**Oryza sativa Os12g0555500 – Os12g0555500 protein [B9GDP9]**

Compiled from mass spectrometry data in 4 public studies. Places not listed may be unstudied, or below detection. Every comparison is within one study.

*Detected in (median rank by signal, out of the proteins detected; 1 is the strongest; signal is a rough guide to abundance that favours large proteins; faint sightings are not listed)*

* seed  no. 1600 of 6000 (1 study)
* cultured cells  no. 1000 of 1900 (1 study)
* leaf  no. 3000 of 7800 (3 studies, 160 to 4000)

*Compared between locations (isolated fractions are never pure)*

* Oryza sativa | seed vs leaf | 2.3-fold higher (n=3)